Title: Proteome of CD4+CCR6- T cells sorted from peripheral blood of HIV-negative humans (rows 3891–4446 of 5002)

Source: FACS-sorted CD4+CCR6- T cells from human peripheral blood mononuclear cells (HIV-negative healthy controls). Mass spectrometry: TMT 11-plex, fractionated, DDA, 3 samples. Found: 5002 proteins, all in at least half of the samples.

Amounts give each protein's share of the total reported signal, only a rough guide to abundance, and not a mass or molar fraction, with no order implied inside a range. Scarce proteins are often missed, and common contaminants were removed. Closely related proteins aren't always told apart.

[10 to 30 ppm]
- A2M – Alpha-2-macroglobulin
- ACSL1 – Long-chain-fatty-acid--CoA ligase 1
- ACTR5 – Actin-related protein 5
- ANAPC7 – Anaphase-promoting complex subunit 7
- BRD8 – Bromodomain-containing protein 8
- BSDC1 – BSD domain-containing protein 1
- CC2D1A – Coiled-coil and C2 domain-containing protein 1A
- CD28 – T-cell-specific surface glycoprotein CD28
- CHKB – Choline/ethanolamine kinase
- CHURC1 – Protein Churchill
- CKB – Creatine kinase B-type
- CNNM3 – Metal transporter CNNM3
- CNST – Consortin
- COMMD4 – COMM domain-containing protein 4
- CWF19L2 – CWF19-like protein 2
- DNAJB2 – DnaJ homolog subfamily B member 2
- DTD1 – D-aminoacyl-tRNA deacylase 1
- ELOA – Elongin-A
- ENDOG – Endonuclease G, mitochondrial
- EPX – Eosinophil peroxidase
- EXOSC4 – Exosome complex component RRP41
- GGA3 – ADP-ribosylation factor-binding protein GGA3
- GSTA1 – Glutathione S-transferase A1
- IGHM – Immunoglobulin heavy constant mu
- INPP1 – Inositol polyphosphate 1-phosphatase
- KDM5A – Lysine-specific demethylase 5A
- MAP3K7 – Mitogen-activated protein kinase kinase kinase 7
- MRPL23 – Large ribosomal subunit protein uL23m
- MRPS11 – Small ribosomal subunit protein uS11m
- MRPS25 – Small ribosomal subunit protein mS25
- MRPS6 – Small ribosomal subunit protein bS6m
- MYO1C – Unconventional myosin-Ic
- ORC5 – Origin recognition complex subunit 5
- PECAM1 – Platelet endothelial cell adhesion molecule
- POLR1F – DNA-directed RNA polymerase I subunit RPA43
- PPP1R9A – Neurabin-1
- PPP2R2D – Serine/threonine-protein phosphatase 2A 55 kDa regulatory subunit B delta isoform
- PRAG1 – Inactive tyrosine-protein kinase PRAG1
- PRKG1 – cGMP-dependent protein kinase 1
- PRXL2B – Prostamide/prostaglandin F synthase
- PTPRM – Receptor-type tyrosine-protein phosphatase mu
- RAB9A – Ras-related protein Rab-9A
- RALGAPB – Ral GTPase-activating protein subunit beta
- RANBP10 – Ran-binding protein 10
- RPS19BP1 – Active regulator of SIRT1
- SCO2 – Protein SCO2 homolog, mitochondrial
- SLC35B2 – Adenosine 3'-phospho 5'-phosphosulfate transporter 1
- SMARCAL1 – SWI/SNF-related matrix-associated actin-dependent regulator of chromatin subfamily A-like protein 1
- ST6GAL1 – Beta-galactoside alpha-2,6-sialyltransferase 1
- SYK – Tyrosine-protein kinase SYK
- TGFBR2 – TGF-beta receptor type-2
- TMED1 – Transmembrane emp24 domain-containing protein 1
- TRAT1 – T-cell receptor-associated transmembrane adapter 1
- UBE2H – Ubiquitin-conjugating enzyme E2 H
- VPS36 – Vacuolar protein-sorting-associated protein 36
- ZCCHC17 – Zinc finger CCHC domain-containing protein 17
- ZNF806 – Zinc finger protein 806

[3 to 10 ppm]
- AAMDC – Mth938 domain-containing protein
- ABHD17A – Alpha/beta hydrolase domain-containing protein 17A
- ACAN – Aggrecan core protein
- ACOX1 – Peroxisomal acyl-coenzyme A oxidase 1
- ACP2 – Lysosomal acid phosphatase
- ACSF2 – Medium-chain acyl-CoA ligase ACSF2, mitochondrial
- ACTR10 – Actin-related protein 10
- ACTR8 – Actin-related protein 8
- ADAMTSL4 – ADAMTS-like protein 4
- ADISSP – Adipose-secreted signaling protein
- AFTPH – Aftiphilin
- AGO3 – Protein argonaute-3
- AHCYL2 – Adenosylhomocysteinase 3
- AHSG – Alpha-2-HS-glycoprotein
- AKAP11 – A-kinase anchor protein 11
- ALCAM – CD166 antigen
- ALG6 – Dolichyl pyrophosphate Man9GlcNAc2 alpha-1,3-glucosyltransferase
- ANKLE2 – Ankyrin repeat and LEM domain-containing protein 2
- APBB1 – Amyloid beta precursor protein binding family B member 1
- APOD – Apolipoprotein D
- APOM – Apolipoprotein M
- APP – Amyloid-beta precursor protein
- ARIH2 – E3 ubiquitin-protein ligase ARIH2
- ARL14EP – ARL14 effector protein
- ARL2BP – ADP-ribosylation factor-like protein 2-binding protein
- ATF2 – Cyclic AMP-dependent transcription factor ATF-2
- ATG4B – Cysteine protease ATG4B
- ATP6V1F – V-type proton ATPase subunit F
- BAK1 – Bcl-2 homologous antagonist/killer
- BCAP29 – B-cell receptor-associated protein 29
- BCAS3 – BCAS3 microtubule associated cell migration factor
- BICD2 – Protein bicaudal D homolog 2
- BLOC1S6 – Biogenesis of lysosome-related organelles complex 1 subunit 6
- BOLA1 – BolA-like protein 1
- BRI3BP – BRI3-binding protein
- BRMS1 – Breast cancer metastasis-suppressor 1
- BTN3A2 – Butyrophilin subfamily 3 member A2
- BUD13 – BUD13 homolog
- BUD23 – 18S rRNA (guanine-N(7))-methyltransferase
- C15orf40 – UPF0235 protein C15orf40
- C16orf54 – Transmembrane protein C16orf54
- C1orf50 – Uncharacterized protein C1orf50
- C2 – Complement C2
- C5orf22 – UPF0489 protein C5orf22
- CAMK1 – Calcium/calmodulin-dependent protein kinase type 1
- CBLB – E3 ubiquitin-protein ligase CBL-B
- CBX7 – Chromobox protein homolog 7
- CCDC137 – Coiled-coil domain-containing protein 137
- CCDC9 – Coiled-coil domain-containing protein 9
- CCDC97 – Coiled-coil domain-containing protein 97
- CCNL1 – Cyclin-L1
- CCNL2 – Cyclin-L2
- CCNT1 – Cyclin-T1
- CCNY – Cyclin-Y
- CD226 – CD226 antigen
- CD300A – CMRF35-like molecule 8
- CD7 – T-cell antigen CD7
- CDC16 – Cell division cycle protein 16 homolog
- CDC23 – Cell division cycle protein 23 homolog
- CDC27 – Cell division cycle protein 27 homolog
- CDK2 – Cyclin-dependent kinase 2
- CDK7 – Cyclin-dependent kinase 7
- CDKN2C – Cyclin-dependent kinase 4 inhibitor C
- CEMIP2 – Cell surface hyaluronidase CEMIP2
- CEP120 – Centrosomal protein of 120 kDa
- CERS2 – Ceramide synthase 2
- CGAS – Cyclic GMP-AMP synthase
- CHCHD6 – MICOS complex subunit MIC25
- CHIA – Acidic mammalian chitinase
- CIAO2B – Cytosolic iron-sulfur assembly component 2B
- CIAO3 – Cytosolic iron-sulfur assembly component 3
- CLCC1 – Chloride channel CLIC-like protein 1
- CLIC3 – Chloride intracellular channel protein 3
- CLIC5 – Chloride intracellular channel protein 5
- CLPTM1 – Putative lipid scramblase CLPTM1
- CMSS1 – Protein CMSS1
- CNOT10 – CCR4-NOT transcription complex subunit 10
- CNOT11 – CCR4-NOT transcription complex subunit 11
- COG1 – Conserved oligomeric Golgi complex subunit 1
- COG2 – Conserved oligomeric Golgi complex subunit 2
- COG7 – Conserved oligomeric Golgi complex subunit 7
- COLGALT1 – Procollagen galactosyltransferase 1
- COMTD1 – Catechol O-methyltransferase domain-containing protein 1
- COX15 – Heme A synthase COX15
- CPVL – Probable serine carboxypeptidase CPVL
- CRELD2 – Protein disulfide isomerase CRELD2
- CRTC2 – CREB-regulated transcription coactivator 2
- CRYZL1 – Quinone oxidoreductase-like protein 1
- CSNK1D – Casein kinase I isoform delta
- CSNK1G2 – Casein kinase I isoform gamma-2
- CSTF2T – Cleavage stimulation factor subunit 2 tau variant
- CYB5B – Cytochrome b5 type B
- CYTIP – Cytohesin-interacting protein
- DBN1 – Drebrin
- DCAF11 – DDB1- and CUL4-associated factor 11
- DCTD – Deoxycytidylate deaminase
- DDHD2 – Triacylglycerol hydrolase DDHD2
- DDX20 – Probable ATP-dependent RNA helicase DDX20
- DDX55 – ATP-dependent RNA helicase DDX55
- DHODH – Dihydroorotate dehydrogenase (quinone), mitochondrial
- DHX29 – ATP-dependent RNA helicase DHX29
- DIS3L2 – DIS3-like exonuclease 2
- DKK3 – Dickkopf-related protein 3
- DMAC2L – ATP synthase subunit s, mitochondrial
- DMBT1 – Scavenger receptor cysteine-rich domain-containing protein DMBT1
- DNAAF10 – Dynein axonemal assembly factor 10
- DNAJC10 – DnaJ homolog subfamily C member 10
- DNAJC17 – DnaJ homolog subfamily C member 17
- DSN1 – Kinetochore-associated protein DSN1 homolog
- DUSP11 – RNA/RNP complex-1-interacting phosphatase
- DUSP3 – Dual specificity protein phosphatase 3
- EBP – 3-beta-hydroxysteroid-Delta(8),Delta(7)-isomerase
- ECE1 – Endothelin-converting enzyme 1
- EHMT1 – Histone-lysine N-methyltransferase EHMT1
- ELL – RNA polymerase II elongation factor ELL
- ELP4 – Elongator complex protein 4
- EMC3 – ER membrane protein complex subunit 3
- EMC7 – Endoplasmic reticulum membrane protein complex subunit 7
- ENTPD1 – Ectonucleoside triphosphate diphosphohydrolase 1
- ERI1 – 3'-5' exoribonuclease 1
- ESF1 – ESF1 homolog
- ETV6 – Transcription factor ETV6
- EVC – EvC complex member EVC
- EXOG – Nuclease EXOG, mitochondrial
- EXT1 – Exostosin-1
- EZH1 – Histone-lysine N-methyltransferase EZH1
- F5 – Coagulation factor V
- FAM120B – Constitutive coactivator of peroxisome proliferator-activated receptor gamma
- FAM169A – Soluble lamin-associated protein of 75 kDa
- FAM91A1 – Protein FAM91A1
- FAT4 – Protocadherin Fat 4
- FBLN5 – Fibulin-5
- FBLN7 – Fibulin-7
- FBXO22 – F-box only protein 22
- FBXO3 – F-box only protein 3
- FBXO7 – F-box only protein 7
- FCF1 – rRNA-processing protein FCF1 homolog
- FDX1 – Adrenodoxin, mitochondrial
- FLT4 – Vascular endothelial growth factor receptor 3
- FOXP1 – Forkhead box protein P1
- FSCN1 – Fascin
- FXR2 – RNA-binding protein FXR2
- GABARAPL2 – Gamma-aminobutyric acid receptor-associated protein-like 2
- GALNT2 – Polypeptide N-acetylgalactosaminyltransferase 2
- GAMT – Guanidinoacetate N-methyltransferase
- GFER – FAD-linked sulfhydryl oxidase ALR
- GIGYF1 – GRB10-interacting GYF protein 1
- GNB1L – Guanine nucleotide-binding protein subunit beta-like protein 1
- GNG10 – Guanine nucleotide-binding protein G(I)/G(S)/G(O) subunit gamma-10
- GNL2 – Nucleolar GTP-binding protein 2
- GOLGA4 – Golgin subfamily A member 4
- GOLGA5 – Golgin subfamily A member 5
- GOLM2 – Protein GOLM2
- GOLPH3 – Golgi phosphoprotein 3
- GOLPH3L – Golgi phosphoprotein 3-like
- GON7 – EKC/KEOPS complex subunit GON7
- GP5 – Platelet glycoprotein V
- GPHN – Gephyrin
- GSTZ1 – Maleylacetoacetate isomerase
- GTF2A1 – Transcription initiation factor IIA subunit 1
- GTF2E1 – General transcription factor IIE subunit 1
- GTF3C3 – General transcription factor 3C polypeptide 3
- GTF3C4 – General transcription factor 3C polypeptide 4
- H2BC12 – Histone H2B type 1-K
- HDAC7 – Histone deacetylase 7
- HEATR5B – HEAT repeat-containing protein 5B
- HEXIM1 – Protein HEXIM1
- HGH1 – Protein HGH1 homolog
- HIF1AN – Hypoxia-inducible factor 1-alpha inhibitor
- HLA-DQB1 – HLA class II histocompatibility antigen, DQ beta 1 chain
- HMBS – Porphobilinogen deaminase
- HMGCS1 – Hydroxymethylglutaryl-CoA synthase, cytoplasmic
- HMGN5 – High mobility group nucleosome-binding domain-containing protein 5
- HNRNPA1L3 – Heterogeneous nuclear ribonucleoprotein A1-like 3
- HS1BP3 – HCLS1-binding protein 3
- HSP90AA2P – Heat shock protein HSP 90-alpha A2
- HSPA14 – Heat shock 70 kDa protein 14
- HSPBP1 – Hsp70-binding protein 1
- HTRA1 – Serine protease HTRA1
- HUS1 – Checkpoint protein HUS1
- IDI1 – Isopentenyl-diphosphate Delta-isomerase 1
- IFITM2 – Interferon-induced transmembrane protein 2
- IFT27 – Intraflagellar transport protein 27 homolog
- IGFBP1 – Insulin-like growth factor-binding protein 1
- IGSF8 – Immunoglobulin superfamily member 8
- INTS11 – Integrator complex subunit 11
- INTS5 – Integrator complex subunit 5
- INTS6 – Integrator complex subunit 6
- INTS7 – Integrator complex subunit 7
- IRGQ – Immunity-related GTPase family Q protein
- ITK – Tyrosine-protein kinase ITK/TSK
- JADE2 – E3 ubiquitin-protein ligase Jade-2
- JCHAIN – Immunoglobulin J chain
- JUND – Transcription factor JunD
- KANSL1 – KAT8 regulatory NSL complex subunit 1
- KAT6A – Histone acetyltransferase KAT6A
- KIAA0513 – Uncharacterized protein KIAA0513
- KIF13B – Kinesin-like protein KIF13B
- KIF3A – Kinesin-like protein KIF3A
- LGALS9 – Galectin-9
- LGALS9C – Galectin-9C
- LIFR – Leukemia inhibitory factor receptor
- LIMD1 – LIM domain-containing protein 1
- LIN7C – Protein lin-7 homolog C
- LIX1L – LIX1-like protein
- LLGL1 – Lethal(2) giant larvae protein homolog 1
- LMAN2L – VIP36-like protein
- LMO7 – LIM domain only protein 7
- LOC402624 – C2H2-type domain-containing protein
- LPGAT1 – Acyl-CoA:lysophosphatidylglycerol acyltransferase 1
- LRIF1 – Ligand-dependent nuclear receptor-interacting factor 1
- LRPAP1 – Alpha-2-macroglobulin receptor-associated protein
- LRRC8C – Volume-regulated anion channel subunit LRRC8C
- LXN – Latexin
- MAD2L1 – Mitotic spindle assembly checkpoint protein MAD2A
- MAEA – E3 ubiquitin-protein transferase MAEA
- MAN1A2 – Mannosyl-oligosaccharide 1,2-alpha-mannosidase IB
- MAN2B2 – Epididymis-specific alpha-mannosidase
- MAN2C1 – Alpha-mannosidase 2C1
- MAP2 – Microtubule-associated protein 2
- MAP3K2 – Mitogen-activated protein kinase kinase kinase 2
- MAP3K4 – Mitogen-activated protein kinase kinase kinase 4
- MARF1 – Meiosis regulator and mRNA stability factor 1
- MARK3 – MAP/microtubule affinity-regulating kinase 3
- MAT1A – S-adenosylmethionine synthase isoform type-1
- MCM3AP – Germinal-center associated nuclear protein
- MDP1 – Magnesium-dependent phosphatase 1
- MECR – Enoyl-[acyl-carrier-protein] reductase, mitochondrial
- MED12 – Mediator of RNA polymerase II transcription subunit 12
- MED15 – Mediator of RNA polymerase II transcription subunit 15
- MED16 – Mediator of RNA polymerase II transcription subunit 16
- MED24 – Mediator of RNA polymerase II transcription subunit 24
- MED29 – Mediator of RNA polymerase II transcription subunit 29
- MEGF10 – Multiple epidermal growth factor-like domains protein 10
- MIF4GD – MIF4G domain-containing protein
- MNAT1 – CDK-activating kinase assembly factor MAT1
- MORC2 – ATPase MORC2
- MPHOSPH8 – M-phase phosphoprotein 8
- MRM3 – rRNA methyltransferase 3, mitochondrial
- MRPL10 – Large ribosomal subunit protein uL10m
- MRPL17 – Large ribosomal subunit protein bL17m
- MRPL18 – Large ribosomal subunit protein uL18m
- MRPL21 – Large ribosomal subunit protein bL21m
- MRPL27 – Large ribosomal subunit protein bL27m
- MRPL30 – Large ribosomal subunit protein uL30m
- MRPL54 – Large ribosomal subunit protein mL54
- MRPS10 – Small ribosomal subunit protein uS10m
- MRPS14 – Small ribosomal subunit protein uS14m
- MRPS18B – Small ribosomal subunit protein mS40
- MRPS21 – Small ribosomal subunit protein bS21m
- MSRB2 – Methionine-R-sulfoxide reductase B2, mitochondrial
- MT-CO1 – Cytochrome c oxidase subunit 1
- MTCH1 – Mitochondrial carrier homolog 1
- MTFR1L – Mitochondrial fission regulator 1-like
- MTIF3 – Translation initiation factor IF-3, mitochondrial
- MTMR14 – Phosphatidylinositol-3,5-bisphosphate 3-phosphatase MTMR14
- MTPAP – Poly(A) RNA polymerase, mitochondrial
- MYH10 – Myosin-10
- MYH2 – Myosin-2
- MZT2B – Mitotic-spindle organizing protein 2B
- NAT1 – Arylamine N-acetyltransferase 1
- NCOA2 – Nuclear receptor coactivator 2
- NCOR2 – Nuclear receptor corepressor 2
- NCSTN – Nicastrin
- NDUFV3 – NADH dehydrogenase [ubiquinone] flavoprotein 3, mitochondrial
- NEDD9 – Enhancer of filamentation 1
- NEFL – Neurofilament light polypeptide
- NFATC2IP – NFATC2-interacting protein
- NFKBIE – NF-kappa-B inhibitor epsilon
- NGDN – Neuroguidin
- NHSL2 – NHS-like protein 2
- NIN – Ninein
- NKAP – NF-kappa-B-activating protein
- NKTR – NK-tumor recognition protein
- NOL8 – Nucleolar protein 8
- NR2C2AP – Nuclear receptor 2C2-associated protein
- NRCAM – Neuronal cell adhesion molecule
- NSD3 – Histone-lysine N-methyltransferase NSD3
- NSDHL – Sterol-4-alpha-carboxylate 3-dehydrogenase, decarboxylating
- NSMAF – Protein FAN
- NSMCE1 – Non-structural maintenance of chromosomes element 1 homolog
- NTHL1 – Endonuclease III-like protein 1
- OAF – Out at first protein homolog
- OAT – Ornithine aminotransferase, mitochondrial
- OMA1 – Metalloendopeptidase OMA1, mitochondrial
- ORAI1 – Calcium release-activated calcium channel protein 1
- ORC3 – Origin recognition complex subunit 3
- ORC4 – Origin recognition complex subunit 4
- OSBPL11 – Oxysterol-binding protein-related protein 11
- OSBPL7 – Oxysterol-binding protein-related protein 7
- PAFAH2 – Platelet-activating factor acetylhydrolase 2, cytoplasmic
- PANK2 – Pantothenate kinase 2, mitochondrial
- PARS2 – Probable proline--tRNA ligase, mitochondrial
- PCDH18 – Protocadherin-18
- PCOLCE – Procollagen C-endopeptidase enhancer 1
- PDLIM7 – PDZ and LIM domain protein 7
- PDXP – Chronophin
- PEX19 – Peroxisomal biogenesis factor 19
- PEX3 – Peroxisomal biogenesis factor 3
- PFKM – ATP-dependent 6-phosphofructokinase, muscle type
- PFN2 – Profilin-2
- PHACTR2 – Phosphatase and actin regulator 2
- PHAX – Phosphorylated adapter RNA export protein
- PHC2 – Polyhomeotic-like protein 2
- PHF8 – Histone lysine demethylase PHF8
- PIGS – GPI-anchor transamidase component PIGS
- PIH1D1 – PIH1 domain-containing protein 1
- PIK3CG – Phosphatidylinositol 4,5-bisphosphate 3-kinase catalytic subunit gamma isoform
- PIP4K2B – Phosphatidylinositol 5-phosphate 4-kinase type-2 beta
- PKLR – Pyruvate kinase PKLR
- PLEKHF2 – Pleckstrin homology domain-containing family F member 2
- PLEKHG4 – Puratrophin-1
- POLD1 – DNA polymerase delta catalytic subunit
- POLR1D – DNA-directed RNA polymerases I and III subunit RPAC2
- PPFIA1 – Liprin-alpha-1
- PPHLN1 – Periphilin-1
- PRAM1 – PML-RARA-regulated adapter molecule 1
- PRKAB1 – 5'-AMP-activated protein kinase subunit beta-1
- PRPF18 – Pre-mRNA-splicing factor 18
- PRR12 – Proline-rich protein 12
- PRUNE1 – Exopolyphosphatase PRUNE1
- PTGS1 – Prostaglandin G/H synthase 1
- PTMA – Prothymosin alpha
- PTPN12 – Tyrosine-protein phosphatase non-receptor type 12
- PTPRK – Receptor-type tyrosine-protein phosphatase kappa
- PUM2 – Pumilio homolog 2
- PUS7 – Pseudouridylate synthase 7 homolog
- PYCR3 – Pyrroline-5-carboxylate reductase 3
- RAB24 – Ras-related protein Rab-24
- RAB37 – Ras-related protein Rab-37
- RAB43 – Ras-related protein Rab-43
- RABL2B – Rab-like protein 2B
- RANBP9 – Ran-binding protein 9
- RANGRF – Ran guanine nucleotide release factor
- RAPGEF1 – Rap guanine nucleotide exchange factor 1
- RASA1 – Ras GTPase-activating protein 1
- RBM19 – Probable RNA-binding protein 19
- RCAN3 – Calcipressin-3
- RCC1L – RCC1-like G exchanging factor-like protein
- RELN – Reelin
- RFC5 – Replication factor C subunit 5
- RHEB – GTP-binding protein Rheb
- RIPK3 – Receptor-interacting serine/threonine-protein kinase 3
- RMC1 – Regulator of MON1-CCZ1 complex
- RNASE4 – Ribonuclease 4
- RNASEL – 2-5A-dependent ribonuclease
- RNF126 – E3 ubiquitin-protein ligase RNF126
- RPE – Ribulose-phosphate 3-epimerase
- RPF1 – Ribosome production factor 1
- RPL26 – Large ribosomal subunit protein uL24
- RPL39 – Large ribosomal subunit protein eL39
- RPP38 – Ribonuclease P protein subunit p38
- RPUSD2 – Pseudouridylate synthase RPUSD2
- RRAS – Ras-related protein R-Ras
- RRM1 – Ribonucleoside-diphosphate reductase large subunit
- RTN4IP1 – NAD(P)H oxidoreductase RTN4IP1, mitochondrial
- RUNX2 – Runt-related transcription factor 2
- RUSF1 – RUS family member 1
- SAAL1 – Protein SAAL1
- SAP30 – Histone deacetylase complex subunit SAP30
- SCAMP1 – Secretory carrier-associated membrane protein 1
- SDF4 – 45 kDa calcium-binding protein
- SEC24D – Protein transport protein Sec24D
- SEL1L – Protein sel-1 homolog 1
- SELENOT – Thioredoxin reductase-like selenoprotein T
- SEMA4B – Semaphorin-4B
- SENP1 – Sentrin-specific protease 1
- SETD3 – Actin-histidine N-methyltransferase
- SHARPIN – Sharpin
- SHBG – Sex hormone-binding globulin
- SIRT2 – NAD-dependent protein deacetylase sirtuin-2
- SIRT3 – NAD-dependent protein deacetylase sirtuin-3, mitochondrial
- SLC16A1 – Monocarboxylate transporter 1
- SLC25A40 – Mitochondrial glutathione transporter SLC25A40
- SLC27A4 – Long-chain fatty acid transport protein 4
- SLC44A2 – Choline transporter-like protein 2
- SLC4A2 – Anion exchange protein 2
- SLC7A5 – Large neutral amino acids transporter small subunit 1
- SLMAP – Sarcolemmal membrane-associated protein
- SLU7 – Pre-mRNA-splicing factor SLU7
- SMG1 – Serine/threonine-protein kinase SMG1
- SMPD1 – Sphingomyelin phosphodiesterase
- SNTB1 – Beta-1-syntrophin
- SNX20 – Sorting nexin-20
- SP2 – Transcription factor Sp2
- SP3 – Transcription factor Sp3
- SPARCL1 – SPARC-like protein 1
- SPG21 – Maspardin
- SPON2 – Spondin-2
- SRA1 – Steroid receptor RNA activator 1
- SRC – Proto-oncogene tyrosine-protein kinase Src
- SRCAP – Helicase SRCAP
- STRN3 – Striatin-3
- SUGP2 – SURP and G-patch domain-containing protein 2
- SULT1A3 – Sulfotransferase 1A3
- SURF2 – Surfeit locus protein 2
- SWAP70 – Switch-associated protein 70
- TAB1 – TGF-beta-activated kinase 1 and MAP3K7-binding protein 1
- TAF1 – Transcription initiation factor TFIID subunit 1
- TAF6L – TAF6-like RNA polymerase II p300/CBP-associated factor-associated factor 65 kDa subunit 6L
- TAF9B – Transcription initiation factor TFIID subunit 9B
- TARBP2 – RISC-loading complex subunit TARBP2
- TARS3 – Threonine--tRNA ligase 2, cytoplasmic
- TBC1D10A – TBC1 domain family member 10A
- TBC1D10B – TBC1 domain family member 10B
- TBC1D22A – TBC1 domain family member 22A
- TBCEL – Tubulin-specific chaperone cofactor E-like protein
- TBRG4 – FAST kinase domain-containing protein 4
- TCF25 – Ribosome quality control complex subunit TCF25
- TCIRG1 – V-type proton ATPase 116 kDa subunit a 3
- TCN1 – Transcobalamin-1
- TDP2 – Tyrosyl-DNA phosphodiesterase 2
- TDRD7 – Tudor domain-containing protein 7
- TENT4B – Terminal nucleotidyltransferase 4B
- TFRC – Transferrin receptor protein 1
- TGOLN2 – Trans-Golgi network integral membrane protein 2
- TIE1 – Tyrosine-protein kinase receptor Tie-1
- TIMM29 – Mitochondrial import inner membrane translocase subunit Tim29
- TIMMDC1 – Complex I assembly factor TIMMDC1, mitochondrial
- TINF2 – TERF1-interacting nuclear factor 2
- TLK1 – Serine/threonine-protein kinase tousled-like 1
- TMBIM6 – Bax inhibitor 1
- TMED3 – Transmembrane emp24 domain-containing protein 3
- TMEM132C – Transmembrane protein 132C
- TMEM205 – Transmembrane protein 205
- TMEM30A – Cell cycle control protein 50A
- TMOD2 – Tropomodulin-2
- TMUB1 – Transmembrane and ubiquitin-like domain-containing protein 1
- TNFAIP8 – Tumor necrosis factor alpha-induced protein 8
- TNPO2 – Transportin-2
- TOE1 – Target of EGR1 protein 1
- TOMM34 – Mitochondrial import receptor subunit TOM34
- TOMM6 – Mitochondrial import receptor subunit TOM6 homolog
- TOR4A – Torsin-4A
- TRAF6 – TNF receptor-associated factor 6
- TRAPPC11 – Trafficking protein particle complex subunit 11
- TRAPPC12 – Trafficking protein particle complex subunit 12
- TRAPPC13 – Trafficking protein particle complex subunit 13
- TRAPPC2L – Trafficking protein particle complex subunit 2-like protein
- TRAPPC6B – Trafficking protein particle complex subunit 6B
- TRIAP1 – TP53-regulated inhibitor of apoptosis 1
- TRIM65 – E3 ubiquitin-protein ligase TRIM65
- TRIO – Triple functional domain protein
- TRMT11 – tRNA (guanine(10)-N(2))-methyltransferase TRMT11
- TRMT1L – tRNA (guanine(27)-N(2))-dimethyltransferase
- TSC22D3 – TSC22 domain family protein 3
- TSPYL2 – Testis-specific Y-encoded-like protein 2
- TTC27 – Tetratricopeptide repeat protein 27
- TTC4 – Tetratricopeptide repeat protein 4
- TTF2 – Transcription termination factor 2
- TUBA8 – Tubulin alpha-8 chain
- TUBB2A – Tubulin beta-2A chain
- TUBB4A – Tubulin beta-4A chain
- TUBB6 – Tubulin beta-6 chain
- UBE2E2 – Ubiquitin-conjugating enzyme E2 E2
- UBE2F – NEDD8-conjugating enzyme UBE2F
- UBE4A – Ubiquitin conjugation factor E4 A
- UBR2 – E3 ubiquitin-protein ligase UBR2
- UHRF2 – E3 ubiquitin-protein ligase UHRF2
- UNC119B – Protein unc-119 homolog B
- UQCC1 – Ubiquinol-cytochrome c reductase complex assembly factor 1
- URI1 – Unconventional prefoldin RPB5 interactor 1
- USP19 – Ubiquitin carboxyl-terminal hydrolase 19
- USP3 – Ubiquitin carboxyl-terminal hydrolase 3
- USP36 – Ubiquitin carboxyl-terminal hydrolase 36
- UVRAG – UV radiation resistance-associated gene protein
- VAMP2 – Vesicle-associated membrane protein 2
- VAMP7 – Vesicle-associated membrane protein 7
- VARS2 – Valine--tRNA ligase, mitochondrial
- VASN – Vasorin
- VPS28 – Vacuolar protein sorting-associated protein 28 homolog
- VPS51 – Vacuolar protein sorting-associated protein 51 homolog
- VTI1B – Vesicle transport through interaction with t-SNAREs homolog 1B
- WAC – WW domain-containing adapter protein with coiled-coil
- WASH2P – WAS protein family homolog 2
- WASHC3 – WASH complex subunit 3
- WDR48 – WD repeat-containing protein 48
- WDR59 – GATOR2 complex protein WDR59
- WDR81 – WD repeat-containing protein 81
- YTHDC2 – 3'-5' RNA helicase YTHDC2
- YTHDF2 – YTH domain-containing family protein 2
- ZBP1 – Z-DNA-binding protein 1
- ZBTB14 – Zinc finger and BTB domain-containing protein 14
- ZBTB7A – Zinc finger and BTB domain-containing protein 7A
- ZC2HC1A – Zinc finger C2HC domain-containing protein 1A
- ZC3H11B – Zinc finger CCCH domain-containing protein 11B
- ZC3H7A – Zinc finger CCCH domain-containing protein 7A
- ZFAND2B – AN1-type zinc finger protein 2B
- ZFP91 – E3 ubiquitin-protein ligase ZFP91
- ZFPL1 – Zinc finger protein-like 1
- ZHX2 – Zinc fingers and homeoboxes protein 2
- ZKSCAN5 – Zinc finger protein with KRAB and SCAN domains 5
- ZMIZ2 – Zinc finger MIZ domain-containing protein 2
- ZMYND11 – Zinc finger MYND domain-containing protein 11
- ZNF330 – Zinc finger protein 330
- ZNF428 – Zinc finger protein 428
- ZNF574 – Zinc finger protein 574
- ZNF592 – Zinc finger protein 592
- ZNF598 – E3 ubiquitin-protein ligase ZNF598